**CHLRE_16g677450v5 glucose-6-phosphate 1-epimerase, Chlamydomonas reinhardtii**

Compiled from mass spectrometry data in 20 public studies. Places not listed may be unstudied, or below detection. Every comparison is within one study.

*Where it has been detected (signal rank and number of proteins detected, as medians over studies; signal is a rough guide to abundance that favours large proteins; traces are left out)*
  cultured cells | rank 520 of 2600 (18 studies, middle half 480 to 710)

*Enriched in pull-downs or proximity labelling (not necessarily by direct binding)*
  HA-tagged uL5 pull-down (chloramphenicol) vs untagged control pull-down — anti-HA pull-downs from Chlamydomonas reinhardtii cells — quantified only in uL5 chloramphenicol (n=3)
  uL5c-HA pull-down vs untagged control, both after 15 min at 40 °C — anti-HA pull-downs of plastid ribosomes (uL5c-HA) from Chlamydomonas reinhardtii CC-1690 cells vs anti-HA pull-downs from Chlamydomonas reinhardtii CC-1690 cells without HA-tagged protein — 4× (n=3)
  uL5c-HA pull-down vs untagged control, both after 180 min at 40 °C — anti-HA pull-downs of plastid ribosomes (uL5c-HA) from Chlamydomonas reinhardtii CC-1690 cells vs anti-HA pull-downs from Chlamydomonas reinhardtii CC-1690 cells without HA-tagged protein — 29× (n=3)